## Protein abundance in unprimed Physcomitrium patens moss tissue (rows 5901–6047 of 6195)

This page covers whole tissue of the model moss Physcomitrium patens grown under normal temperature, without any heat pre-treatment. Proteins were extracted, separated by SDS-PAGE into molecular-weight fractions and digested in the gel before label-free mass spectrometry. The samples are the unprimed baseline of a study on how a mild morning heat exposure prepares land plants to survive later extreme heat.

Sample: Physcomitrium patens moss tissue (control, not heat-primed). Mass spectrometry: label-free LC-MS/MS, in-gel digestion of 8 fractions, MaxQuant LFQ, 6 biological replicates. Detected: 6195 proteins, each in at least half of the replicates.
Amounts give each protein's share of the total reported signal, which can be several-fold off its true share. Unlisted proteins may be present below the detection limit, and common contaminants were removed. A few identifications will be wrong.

{"Rank": 5901, "Gene": "HAF1501", "Protein name": "Transcription initiation factor TFIID, subunit TAF1", "Organism": "Physcomitrella patens", "Amount (ppm)": 0.46, "Found in": "5/6"}
{"Rank": 5902, "Gene": "PHYPADRAFT_91828", "Protein name": "Predicted protein", "Organism": "Physcomitrella patens", "Amount (ppm)": 0.46, "Found in": "6/6"}
{"Rank": 5903, "Gene": "PHYPADRAFT_135699", "Protein name": "Gamma-tubulin complex component", "Organism": "Physcomitrella patens", "Amount (ppm)": 0.46, "Found in": "5/6"}
{"Rank": 5904, "Gene": "PHYPADRAFT_89684", "Protein name": "Predicted protein", "Organism": "Physcomitrella patens", "Amount (ppm)": 0.46, "Found in": "6/6"}
{"Rank": 5905, "Gene": "PHYPADRAFT_171571", "Protein name": "Predicted protein", "Organism": "Physcomitrella patens", "Amount (ppm)": 0.46, "Found in": "4/6"}
{"Rank": 5906, "Gene": "PHYPADRAFT_22627", "Protein name": "Predicted protein", "Organism": "Physcomitrella patens", "Amount (ppm)": 0.46, "Found in": "6/6"}
{"Rank": 5907, "Gene": "PHYPADRAFT_55885", "Protein name": "Predicted protein", "Organism": "Physcomitrella patens", "Amount (ppm)": 0.45, "Found in": "6/6"}
{"Rank": 5908, "Gene": "PHYPADRAFT_182927", "Protein name": "Predicted protein", "Organism": "Physcomitrella patens", "Amount (ppm)": 0.45, "Found in": "6/6"}
{"Rank": 5909, "Gene": "PHYPADRAFT_113172", "Protein name": "4-coumarate--CoA ligase", "Organism": "Physcomitrium patens", "Amount (ppm)": 0.45, "Found in": "6/6"}
{"Rank": 5910, "Gene": "PHYPADRAFT_107226", "Protein name": "tRNA (guanine(10)-N(2))-methyltransferase", "Organism": "Physcomitrium patens", "Amount (ppm)": 0.45, "Found in": "6/6"}
{"Rank": 5911, "Gene": "HAG1501", "Protein name": "Histone acetyltransferase SAGA/ADA, catalytic subunit PCAF/GCN5", "Organism": "Physcomitrella patens", "Amount (ppm)": 0.45, "Found in": "6/6"}
{"Rank": 5912, "Gene": "PHYPADRAFT_24215", "Protein name": "Predicted protein", "Organism": "Physcomitrella patens", "Amount (ppm)": 0.45, "Found in": "6/6"}
{"Rank": 5913, "Gene": "PHYPADRAFT_209093", "Protein name": "Predicted protein", "Organism": "Physcomitrella patens", "Amount (ppm)": 0.44, "Found in": "5/6"}
{"Rank": 5914, "Gene": "PHYPADRAFT_30727", "Protein name": "Predicted protein", "Organism": "Physcomitrella patens", "Amount (ppm)": 0.44, "Found in": "6/6"}
{"Rank": 5915, "Gene": "PHYPADRAFT_165131", "Protein name": "Predicted protein", "Organism": "Physcomitrella patens", "Amount (ppm)": 0.44, "Found in": "6/6"}
{"Rank": 5916, "Gene": "ppabcb5", "Protein name": "ATP-binding cassette transporter, subfamily B, member 5, group TAP protein PpABCB5", "Organism": "Physcomitrella patens", "Amount (ppm)": 0.44, "Found in": "6/6"}
{"Rank": 5917, "Gene": "PHYPADRAFT_189058", "Protein name": "Predicted protein", "Organism": "Physcomitrella patens", "Amount (ppm)": 0.44, "Found in": "5/6"}
{"Rank": 5918, "Gene": "PHYPADRAFT_6869", "Protein name": "Predicted protein", "Organism": "Physcomitrella patens", "Amount (ppm)": 0.44, "Found in": "6/6"}
{"Rank": 5919, "Gene": "PHYPADRAFT_234651", "Protein name": "Predicted protein", "Organism": "Physcomitrella patens", "Amount (ppm)": 0.44, "Found in": "6/6"}
{"Rank": 5920, "Gene": "PHYPADRAFT_60955", "Protein name": "glutamine--fructose-6-phosphate transaminase (isomerizing)", "Organism": "Physcomitrium patens", "Amount (ppm)": 0.44, "Found in": "5/6"}
{"Rank": 5921, "Gene": "PHYPADRAFT_171577", "Protein name": "Predicted protein", "Organism": "Physcomitrella patens", "Amount (ppm)": 0.44, "Found in": "5/6"}
{"Rank": 5922, "Gene": "PHYPADRAFT_82460", "Protein name": "VWFA domain-containing protein", "Organism": "Physcomitrium patens", "Amount (ppm)": 0.44, "Found in": "6/6"}
{"Rank": 5923, "Gene": "PHYPADRAFT_23467", "Protein name": "Predicted protein", "Organism": "Physcomitrella patens", "Amount (ppm)": 0.44, "Found in": "5/6"}
{"Rank": 5924, "Gene": "PHYPADRAFT_159652", "Protein name": "Uncharacterized protein", "Organism": "Physcomitrium patens", "Amount (ppm)": 0.44, "Found in": "5/6"}
{"Rank": 5925, "Gene": "PHYPADRAFT_136759", "Protein name": "Predicted protein", "Organism": "Physcomitrella patens", "Amount (ppm)": 0.43, "Found in": "6/6"}
{"Rank": 5926, "Gene": "PHYPADRAFT_223312", "Protein name": "Predicted protein", "Organism": "Physcomitrella patens", "Amount (ppm)": 0.43, "Found in": "6/6"}
{"Rank": 5927, "Gene": "PHYPADRAFT_118595", "Protein name": "Predicted protein", "Organism": "Physcomitrella patens", "Amount (ppm)": 0.43, "Found in": "6/6"}
{"Rank": 5928, "Gene": "PHYPADRAFT_232560", "Protein name": "Predicted protein", "Organism": "Physcomitrella patens", "Amount (ppm)": 0.43, "Found in": "4/6"}
{"Rank": 5929, "Gene": "PHYPADRAFT_171351", "Protein name": "Uncharacterized protein", "Organism": "Physcomitrium patens", "Amount (ppm)": 0.43, "Found in": "4/6"}
{"Rank": 5930, "Gene": "PHYPADRAFT_145221", "Protein name": "Predicted protein", "Organism": "Physcomitrella patens", "Amount (ppm)": 0.43, "Found in": "5/6"}
{"Rank": 5931, "Gene": "PHYPADRAFT_108439", "Protein name": "RNA helicase", "Organism": "Physcomitrium patens", "Amount (ppm)": 0.43, "Found in": "6/6"}
{"Rank": 5932, "Gene": "PHYPADRAFT_190951", "Protein name": "Predicted protein", "Organism": "Physcomitrella patens", "Amount (ppm)": 0.43, "Found in": "6/6"}
{"Rank": 5933, "Gene": "PHYPADRAFT_222630", "Protein name": "Calcium-transporting ATPase", "Organism": "Physcomitrella patens", "Amount (ppm)": 0.43, "Found in": "6/6"}
{"Rank": 5934, "Gene": "PHYPADRAFT_163363", "Protein name": "Predicted protein", "Organism": "Physcomitrella patens", "Amount (ppm)": 0.42, "Found in": "6/6"}
{"Rank": 5935, "Gene": "PAL1B", "Protein name": "PAL1B encoding AtPAT1-like protein", "Organism": "Physcomitrella patens", "Amount (ppm)": 0.42, "Found in": "6/6"}
{"Rank": 5936, "Gene": "PHYPADRAFT_176942", "Protein name": "Pre-mRNA-splicing factor SLU7", "Organism": "Physcomitrium patens", "Amount (ppm)": 0.42, "Found in": "4/6"}
{"Rank": 5937, "Gene": "PHYPADRAFT_194212", "Protein name": "Uncharacterized protein", "Organism": "Physcomitrium patens", "Amount (ppm)": 0.42, "Found in": "5/6"}
{"Rank": 5938, "Gene": "PHYPADRAFT_84465", "Protein name": "Predicted protein", "Organism": "Physcomitrella patens", "Amount (ppm)": 0.42, "Found in": "6/6"}
{"Rank": 5939, "Gene": "PHYPADRAFT_181900", "Protein name": "Predicted protein", "Organism": "Physcomitrella patens", "Amount (ppm)": 0.42, "Found in": "6/6"}
{"Rank": 5940, "Gene": "PHYPADRAFT_161213", "Protein name": "Predicted protein", "Organism": "Physcomitrella patens", "Amount (ppm)": 0.42, "Found in": "4/6"}
{"Rank": 5941, "Gene": "PHYPADRAFT_55884", "Protein name": "Predicted protein", "Organism": "Physcomitrella patens", "Amount (ppm)": 0.42, "Found in": "6/6"}
{"Rank": 5942, "Gene": "PHYPADRAFT_128012", "Protein name": "Predicted protein", "Organism": "Physcomitrella patens", "Amount (ppm)": 0.42, "Found in": "6/6"}
{"Rank": 5943, "Gene": "PHYPADRAFT_59769", "Protein name": "Predicted protein", "Organism": "Physcomitrella patens", "Amount (ppm)": 0.42, "Found in": "6/6"}
{"Rank": 5944, "Gene": "PHYPADRAFT_127762", "Protein name": "Predicted protein", "Organism": "Physcomitrella patens", "Amount (ppm)": 0.41, "Found in": "4/6"}
{"Rank": 5945, "Gene": "PHYPADRAFT_45683", "Protein name": "Pectinesterase", "Organism": "Physcomitrella patens", "Amount (ppm)": 0.41, "Found in": "6/6"}
{"Rank": 5946, "Gene": "PHYPADRAFT_164421", "Protein name": "Predicted protein", "Organism": "Physcomitrella patens", "Amount (ppm)": 0.41, "Found in": "6/6"}
{"Rank": 5947, "Gene": "PHYPADRAFT_213005", "Protein name": "Predicted protein", "Organism": "Physcomitrella patens", "Amount (ppm)": 0.41, "Found in": "5/6"}
{"Rank": 5948, "Gene": "PHYPADRAFT_136355", "Protein name": "Predicted protein", "Organism": "Physcomitrella patens", "Amount (ppm)": 0.41, "Found in": "4/6"}
{"Rank": 5949, "Gene": "PHYPADRAFT_108458", "Protein name": "RING-type domain-containing protein", "Organism": "Physcomitrium patens", "Amount (ppm)": 0.41, "Found in": "5/6"}
{"Rank": 5950, "Gene": "PHYPADRAFT_153932", "Protein name": "Predicted protein", "Organism": "Physcomitrella patens", "Amount (ppm)": 0.41, "Found in": "6/6"}
{"Rank": 5951, "Gene": "PHYPADRAFT_105796", "Protein name": "Uncharacterized protein", "Organism": "Physcomitrium patens", "Amount (ppm)": 0.41, "Found in": "6/6"}
{"Rank": 5952, "Gene": "PHYPADRAFT_224718", "Protein name": "Predicted protein", "Organism": "Physcomitrella patens", "Amount (ppm)": 0.41, "Found in": "6/6"}
{"Rank": 5953, "Gene": "PHYPADRAFT_166890", "Protein name": "Predicted protein", "Organism": "Physcomitrella patens", "Amount (ppm)": 0.41, "Found in": "6/6"}
{"Rank": 5954, "Gene": "PHYPADRAFT_123660", "Protein name": "Predicted protein", "Organism": "Physcomitrella patens", "Amount (ppm)": 0.4, "Found in": "4/6"}
{"Rank": 5955, "Gene": "PHYPADRAFT_22641", "Protein name": "Predicted protein", "Organism": "Physcomitrella patens", "Amount (ppm)": 0.4, "Found in": "5/6"}
{"Rank": 5956, "Gene": "PHYPADRAFT_181514", "Protein name": "Fe2OG dioxygenase domain-containing protein", "Organism": "Physcomitrium patens", "Amount (ppm)": 0.4, "Found in": "3/6"}
{"Rank": 5957, "Gene": "PHYPADRAFT_161854", "Protein name": "Predicted protein", "Organism": "Physcomitrella patens", "Amount (ppm)": 0.4, "Found in": "6/6"}
{"Rank": 5958, "Gene": "PAFB1501", "Protein name": "Paf1 complex protein", "Organism": "Physcomitrella patens", "Amount (ppm)": 0.4, "Found in": "5/6"}
{"Rank": 5959, "Gene": "PHYPADRAFT_170062", "Protein name": "Predicted protein", "Organism": "Physcomitrella patens", "Amount (ppm)": 0.4, "Found in": "5/6"}
{"Rank": 5960, "Gene": "PHYPADRAFT_122429", "Protein name": "Predicted protein", "Organism": "Physcomitrella patens", "Amount (ppm)": 0.4, "Found in": "6/6"}
{"Rank": 5961, "Gene": "PHYPADRAFT_68521", "Protein name": "Predicted protein", "Organism": "Physcomitrella patens", "Amount (ppm)": 0.4, "Found in": "6/6"}
{"Rank": 5962, "Gene": "PHYPADRAFT_133094", "Protein name": "Predicted protein", "Organism": "Physcomitrella patens", "Amount (ppm)": 0.4, "Found in": "5/6"}
{"Rank": 5963, "Gene": "PHYPADRAFT_142688", "Protein name": "Predicted protein", "Organism": "Physcomitrella patens", "Amount (ppm)": 0.4, "Found in": "6/6"}
{"Rank": 5964, "Gene": "PHYPADRAFT_202553", "Protein name": "galactinol--sucrose galactosyltransferase", "Organism": "Physcomitrium patens", "Amount (ppm)": 0.4, "Found in": "4/6"}
{"Rank": 5965, "Gene": "PHYPADRAFT_14545", "Protein name": "Predicted protein", "Organism": "Physcomitrella patens", "Amount (ppm)": 0.39, "Found in": "6/6"}
{"Rank": 5966, "Gene": "PHYPADRAFT_164024", "Protein name": "Predicted protein", "Organism": "Physcomitrella patens", "Amount (ppm)": 0.39, "Found in": "4/6"}
{"Rank": 5967, "Gene": "PHYPADRAFT_64365", "Protein name": "Predicted protein", "Organism": "Physcomitrella patens", "Amount (ppm)": 0.39, "Found in": "6/6"}
{"Rank": 5968, "Gene": "PHYPADRAFT_159416", "Protein name": "Predicted protein", "Organism": "Physcomitrella patens", "Amount (ppm)": 0.39, "Found in": "6/6"}
{"Rank": 5969, "Gene": "PRMT1504", "Protein name": "Protein arginine N-methyltransferase", "Organism": "Physcomitrium patens", "Amount (ppm)": 0.39, "Found in": "6/6"}
{"Rank": 5970, "Gene": "PHYPADRAFT_70198", "Protein name": "Starch synthase, chloroplastic/amyloplastic", "Organism": "Physcomitrella patens", "Amount (ppm)": 0.39, "Found in": "6/6"}
{"Rank": 5971, "Gene": "PHYPADRAFT_134505", "Protein name": "Predicted protein", "Organism": "Physcomitrella patens", "Amount (ppm)": 0.39, "Found in": "6/6"}
{"Rank": 5972, "Gene": "PHYPADRAFT_127777", "Protein name": "Predicted protein", "Organism": "Physcomitrella patens", "Amount (ppm)": 0.39, "Found in": "6/6"}
{"Rank": 5973, "Gene": "PHYPADRAFT_122340", "Protein name": "Predicted protein", "Organism": "Physcomitrella patens", "Amount (ppm)": 0.38, "Found in": "6/6"}
{"Rank": 5974, "Gene": "PHYPADRAFT_105514", "Protein name": "Coiled-coil domain-containing protein", "Organism": "Physcomitrium patens", "Amount (ppm)": 0.38, "Found in": "6/6"}
{"Rank": 5975, "Gene": "cpk20", "Protein name": "Cpk20 calcium-dependent protein kinase", "Organism": "Physcomitrella patens", "Amount (ppm)": 0.38, "Found in": "6/6"}
{"Rank": 5976, "Gene": "PHYPADRAFT_101222", "Protein name": "DNA-directed RNA polymerase subunit", "Organism": "Physcomitrella patens", "Amount (ppm)": 0.38, "Found in": "6/6"}
{"Rank": 5977, "Gene": "PHYPADRAFT_179576", "Protein name": "Predicted protein", "Organism": "Physcomitrella patens", "Amount (ppm)": 0.38, "Found in": "6/6"}
{"Rank": 5978, "Gene": "PHYPADRAFT_140830", "Protein name": "Predicted protein", "Organism": "Physcomitrella patens", "Amount (ppm)": 0.38, "Found in": "4/6"}
{"Rank": 5979, "Gene": "PHYPADRAFT_184828", "Protein name": "PPM-type phosphatase domain-containing protein", "Organism": "Physcomitrium patens", "Amount (ppm)": 0.38, "Found in": "6/6"}
{"Rank": 5980, "Gene": "PHYPADRAFT_184479", "Protein name": "RING-type domain-containing protein", "Organism": "Physcomitrium patens", "Amount (ppm)": 0.38, "Found in": "6/6"}
{"Rank": 5981, "Gene": "PHYPADRAFT_41352", "Protein name": "Predicted protein", "Organism": "Physcomitrella patens", "Amount (ppm)": 0.38, "Found in": "6/6"}
{"Rank": 5982, "Gene": "PHYPADRAFT_180176", "Protein name": "Thymidine kinase", "Organism": "Physcomitrium patens", "Amount (ppm)": 0.38, "Found in": "5/6"}
{"Rank": 5983, "Gene": "PHYPADRAFT_175135", "Protein name": "J domain-containing protein", "Organism": "Physcomitrium patens", "Amount (ppm)": 0.38, "Found in": "4/6"}
{"Rank": 5984, "Gene": "cslD2", "Protein name": "Cellulose synthase-like D2, glycosyltransferase family 2", "Organism": "Physcomitrium patens", "Amount (ppm)": 0.37, "Found in": "6/6"}
{"Rank": 5985, "Gene": "PHYPADRAFT_107800", "Protein name": "Predicted protein", "Organism": "Physcomitrella patens", "Amount (ppm)": 0.37, "Found in": "6/6"}
{"Rank": 5986, "Gene": "PHYPADRAFT_161051", "Protein name": "ER lumen protein-retaining receptor", "Organism": "Physcomitrium patens", "Amount (ppm)": 0.37, "Found in": "3/6"}
{"Rank": 5987, "Gene": "PHYPADRAFT_171856", "Protein name": "Wings apart-like protein C-terminal domain-containing protein", "Organism": "Physcomitrium patens", "Amount (ppm)": 0.37, "Found in": "6/6"}
{"Rank": 5988, "Gene": "PHYPADRAFT_75511", "Protein name": "Predicted protein", "Organism": "Physcomitrella patens", "Amount (ppm)": 0.37, "Found in": "6/6"}
{"Rank": 5989, "Gene": "PHYPADRAFT_224305", "Protein name": "Predicted protein", "Organism": "Physcomitrella patens", "Amount (ppm)": 0.37, "Found in": "4/6"}
{"Rank": 5990, "Gene": "PHYPADRAFT_135937", "Protein name": "Predicted protein", "Organism": "Physcomitrella patens", "Amount (ppm)": 0.37, "Found in": "6/6"}
{"Rank": 5991, "Gene": "PHYPADRAFT_182225", "Protein name": "CASP-like protein 4C2", "Organism": "Physcomitrium patens", "Amount (ppm)": 0.37, "Found in": "3/6"}
{"Rank": 5992, "Gene": "PHYPADRAFT_161857", "Protein name": "Predicted protein", "Organism": "Physcomitrella patens", "Amount (ppm)": 0.37, "Found in": "5/6"}
{"Rank": 5993, "Gene": "PHYPADRAFT_150197", "Protein name": "Predicted protein", "Organism": "Physcomitrella patens", "Amount (ppm)": 0.37, "Found in": "6/6"}
{"Rank": 5994, "Gene": "PHYPADRAFT_107057", "Protein name": "Uncharacterized protein", "Organism": "Physcomitrium patens", "Amount (ppm)": 0.37, "Found in": "6/6"}
{"Rank": 5995, "Gene": "PHYPADRAFT_115892", "Protein name": "Predicted protein", "Organism": "Physcomitrella patens", "Amount (ppm)": 0.37, "Found in": "6/6"}
{"Rank": 5996, "Gene": "PHYPADRAFT_65107", "Protein name": "Hexosyltransferase", "Organism": "Physcomitrella patens", "Amount (ppm)": 0.36, "Found in": "6/6"}
{"Rank": 5997, "Gene": "PHYPADRAFT_10710", "Protein name": "Kinesin-like protein", "Organism": "Physcomitrella patens", "Amount (ppm)": 0.36, "Found in": "6/6"}
{"Rank": 5998, "Gene": "PHYPADRAFT_108417", "Protein name": "Predicted protein", "Organism": "Physcomitrella patens", "Amount (ppm)": 0.36, "Found in": "3/6"}
{"Rank": 5999, "Gene": "PHYPADRAFT_181930", "Protein name": "Predicted protein", "Organism": "Physcomitrella patens", "Amount (ppm)": 0.36, "Found in": "6/6"}
{"Rank": 6000, "Gene": "PHYPADRAFT_185122", "Protein name": "Predicted protein", "Organism": "Physcomitrella patens", "Amount (ppm)": 0.36, "Found in": "6/6"}
{"Rank": 6001, "Gene": "PHYPADRAFT_110039", "Protein name": "RING-type domain-containing protein", "Organism": "Physcomitrium patens", "Amount (ppm)": 0.36, "Found in": "3/6"}
{"Rank": 6002, "Gene": "PHYPADRAFT_141442", "Protein name": "Predicted protein", "Organism": "Physcomitrella patens", "Amount (ppm)": 0.36, "Found in": "4/6"}
{"Rank": 6003, "Gene": "PHYPADRAFT_93550", "Protein name": "Predicted protein", "Organism": "Physcomitrella patens", "Amount (ppm)": 0.36, "Found in": "5/6"}
{"Rank": 6004, "Gene": "PHYPADRAFT_198646", "Protein name": "Predicted protein", "Organism": "Physcomitrella patens", "Amount (ppm)": 0.36, "Found in": "6/6"}
{"Rank": 6005, "Gene": "PHYPADRAFT_105557", "Protein name": "Predicted protein", "Organism": "Physcomitrella patens", "Amount (ppm)": 0.35, "Found in": "4/6"}
{"Rank": 6006, "Gene": "PHYPADRAFT_156302", "Protein name": "Alpha-amylase", "Organism": "Physcomitrium patens", "Amount (ppm)": 0.35, "Found in": "6/6"}
{"Rank": 6007, "Gene": "PHYPADRAFT_150088", "Protein name": "Predicted protein", "Organism": "Physcomitrella patens", "Amount (ppm)": 0.35, "Found in": "4/6"}
{"Rank": 6008, "Gene": "PHYPADRAFT_22378", "Protein name": "Predicted protein", "Organism": "Physcomitrella patens", "Amount (ppm)": 0.35, "Found in": "5/6"}
{"Rank": 6009, "Gene": "PHYPADRAFT_152183", "Protein name": "Predicted protein", "Organism": "Physcomitrella patens", "Amount (ppm)": 0.35, "Found in": "6/6"}
{"Rank": 6010, "Gene": "PHYPADRAFT_41765", "Protein name": "Predicted protein", "Organism": "Physcomitrella patens", "Amount (ppm)": 0.35, "Found in": "6/6"}
{"Rank": 6011, "Gene": "PHYPADRAFT_227680", "Protein name": "Predicted protein", "Organism": "Physcomitrella patens", "Amount (ppm)": 0.34, "Found in": "6/6"}
{"Rank": 6012, "Gene": "PHYPADRAFT_189254", "Protein name": "Predicted protein", "Organism": "Physcomitrella patens", "Amount (ppm)": 0.34, "Found in": "6/6"}
{"Rank": 6013, "Gene": "PHYPADRAFT_130583", "Protein name": "Predicted protein", "Organism": "Physcomitrella patens", "Amount (ppm)": 0.34, "Found in": "6/6"}
{"Rank": 6014, "Gene": "PHYPADRAFT_141132", "Protein name": "Predicted protein", "Organism": "Physcomitrella patens", "Amount (ppm)": 0.34, "Found in": "6/6"}
{"Rank": 6015, "Gene": "PHYPADRAFT_122518", "Protein name": "Predicted protein", "Organism": "Physcomitrella patens", "Amount (ppm)": 0.34, "Found in": "4/6"}
{"Rank": 6016, "Gene": "PHYPADRAFT_170453", "Protein name": "Predicted protein", "Organism": "Physcomitrella patens", "Amount (ppm)": 0.34, "Found in": "6/6"}
{"Rank": 6017, "Gene": "PHYPADRAFT_100917", "Protein name": "Predicted protein", "Organism": "Physcomitrella patens", "Amount (ppm)": 0.34, "Found in": "4/6"}
{"Rank": 6018, "Gene": "PHYPADRAFT_230350", "Protein name": "Predicted protein", "Organism": "Physcomitrella patens", "Amount (ppm)": 0.34, "Found in": "5/6"}
{"Rank": 6019, "Gene": "PHYPADRAFT_162075", "Protein name": "Exocyst subunit Exo70 family protein", "Organism": "Physcomitrium patens", "Amount (ppm)": 0.34, "Found in": "4/6"}
{"Rank": 6020, "Gene": "PHYPADRAFT_145585", "Protein name": "Predicted protein", "Organism": "Physcomitrella patens", "Amount (ppm)": 0.34, "Found in": "6/6"}
{"Rank": 6021, "Gene": "PHYPADRAFT_128570", "Protein name": "Predicted protein", "Organism": "Physcomitrella patens", "Amount (ppm)": 0.34, "Found in": "6/6"}
{"Rank": 6022, "Gene": "PHYPADRAFT_64336", "Protein name": "Uncharacterized protein", "Organism": "Physcomitrium patens", "Amount (ppm)": 0.34, "Found in": "6/6"}
{"Rank": 6023, "Gene": "PHYPADRAFT_121436", "Protein name": "Predicted protein", "Organism": "Physcomitrella patens", "Amount (ppm)": 0.34, "Found in": "3/6"}
{"Rank": 6024, "Gene": "cslC5", "Protein name": "Cellulose synthase-like C5, glycosyltransferase family 2", "Organism": "Physcomitrella patens", "Amount (ppm)": 0.34, "Found in": "5/6"}
{"Rank": 6025, "Gene": "PHYPADRAFT_130271", "Protein name": "Predicted protein", "Organism": "Physcomitrella patens", "Amount (ppm)": 0.33, "Found in": "5/6"}
{"Rank": 6026, "Gene": "PHYPADRAFT_164374", "Protein name": "Uncharacterized protein", "Organism": "Physcomitrium patens", "Amount (ppm)": 0.33, "Found in": "6/6"}
{"Rank": 6027, "Gene": "PHYPADRAFT_165291", "Protein name": "Predicted protein", "Organism": "Physcomitrella patens", "Amount (ppm)": 0.33, "Found in": "3/6"}
{"Rank": 6028, "Gene": "PHYPADRAFT_234330", "Protein name": "Predicted protein", "Organism": "Physcomitrella patens", "Amount (ppm)": 0.33, "Found in": "6/6"}
{"Rank": 6029, "Gene": "SNF1b", "Protein name": "Snf1 related kinase 1", "Organism": "Physcomitrium patens", "Amount (ppm)": 0.33, "Found in": "5/6"}
{"Rank": 6030, "Gene": "PHYPADRAFT_187662", "Protein name": "CTP synthase", "Organism": "Physcomitrella patens", "Amount (ppm)": 0.33, "Found in": "3/6"}
{"Rank": 6031, "Gene": "PHYPADRAFT_215929", "Protein name": "Predicted protein", "Organism": "Physcomitrella patens", "Amount (ppm)": 0.33, "Found in": "6/6"}
{"Rank": 6032, "Gene": "PHYPADRAFT_43926", "Protein name": "Predicted protein", "Organism": "Physcomitrella patens", "Amount (ppm)": 0.33, "Found in": "4/6"}
{"Rank": 6033, "Gene": "PHYPADRAFT_41668", "Protein name": "Predicted protein", "Organism": "Physcomitrella patens", "Amount (ppm)": 0.33, "Found in": "4/6"}
{"Rank": 6034, "Gene": "PHYPADRAFT_91113", "Protein name": "Predicted protein", "Organism": "Physcomitrella patens", "Amount (ppm)": 0.32, "Found in": "6/6"}
{"Rank": 6035, "Gene": "PHYPADRAFT_126648", "Protein name": "Predicted protein", "Organism": "Physcomitrella patens", "Amount (ppm)": 0.32, "Found in": "4/6"}
{"Rank": 6036, "Gene": "PHYPADRAFT_32703", "Protein name": "Predicted protein", "Organism": "Physcomitrella patens", "Amount (ppm)": 0.32, "Found in": "6/6"}
{"Rank": 6037, "Gene": "PHYPADRAFT_42952", "Protein name": "Predicted protein", "Organism": "Physcomitrella patens", "Amount (ppm)": 0.32, "Found in": "6/6"}
{"Rank": 6038, "Gene": "PHYPADRAFT_158755", "Protein name": "Predicted protein", "Organism": "Physcomitrella patens", "Amount (ppm)": 0.32, "Found in": "4/6"}
{"Rank": 6039, "Gene": "PHYPADRAFT_161270", "Protein name": "Predicted protein", "Organism": "Physcomitrella patens", "Amount (ppm)": 0.32, "Found in": "4/6"}
{"Rank": 6040, "Gene": "ppabci7", "Protein name": "ATP-binding cassette transporter, subfamily I, member 7, ABC component protein PpABCI7", "Organism": "Physcomitrella patens", "Amount (ppm)": 0.32, "Found in": "6/6"}
{"Rank": 6041, "Gene": "PHYPADRAFT_139286", "Protein name": "Predicted protein", "Organism": "Physcomitrella patens", "Amount (ppm)": 0.32, "Found in": "5/6"}
{"Rank": 6042, "Gene": "PHYPADRAFT_13857", "Protein name": "Predicted protein", "Organism": "Physcomitrella patens", "Amount (ppm)": 0.32, "Found in": "4/6"}
{"Rank": 6043, "Gene": "PHYPADRAFT_21462", "Protein name": "Predicted protein", "Organism": "Physcomitrella patens", "Amount (ppm)": 0.32, "Found in": "6/6"}
{"Rank": 6044, "Gene": "PHYPADRAFT_171588", "Protein name": "Predicted protein", "Organism": "Physcomitrella patens", "Amount (ppm)": 0.32, "Found in": "6/6"}
{"Rank": 6045, "Gene": "PHYPADRAFT_15475", "Protein name": "Predicted protein", "Organism": "Physcomitrella patens", "Amount (ppm)": 0.32, "Found in": "3/6"}
{"Rank": 6046, "Gene": "PHYPADRAFT_214811", "Protein name": "Predicted protein", "Organism": "Physcomitrella patens", "Amount (ppm)": 0.31, "Found in": "6/6"}
{"Rank": 6047, "Gene": "SEC20", "Protein name": "Qb-SNARE, Sec20-family", "Organism": "Physcomitrium patens", "Amount (ppm)": 0.31, "Found in": "4/6"}